# gguC GguC protein, Rhizobium favelukesii [W6REG7]

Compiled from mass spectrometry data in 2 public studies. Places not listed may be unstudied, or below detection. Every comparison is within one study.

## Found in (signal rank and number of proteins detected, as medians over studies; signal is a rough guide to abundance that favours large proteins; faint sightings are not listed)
cultured cells [no. 520 of 3300 (1 study)]

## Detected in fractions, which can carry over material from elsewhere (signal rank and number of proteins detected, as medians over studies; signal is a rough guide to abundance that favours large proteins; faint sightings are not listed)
cultured cells, cytosol [no. 260 of 1800 (1 study)]
cultured cells, membranes [no. 670 of 2800 (1 study)]